SCO4732 (Membrane protein) in Streptomyces coelicolor

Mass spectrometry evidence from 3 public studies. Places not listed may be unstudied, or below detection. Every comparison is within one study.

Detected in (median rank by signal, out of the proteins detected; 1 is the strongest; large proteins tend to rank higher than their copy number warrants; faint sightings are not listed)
cultured cells  #910 of 2000 (3 studies, 890 to 1000)

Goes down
strain 2H1I vs wild type [Streptomyces coelicolor colonies grown on SFM agar]: quantified only in Wild type (n=3)
strain 9H1A vs wild type [Streptomyces coelicolor colonies grown on SFM agar]: quantified only in Wild type (n=3)
atrA overexpression vs empty vector, both in scbA deletion strain, 27 h [Streptomyces coelicolor A3(2) scbA deletion strains grown on solid 79NG medium]: 1.5-fold (n=3)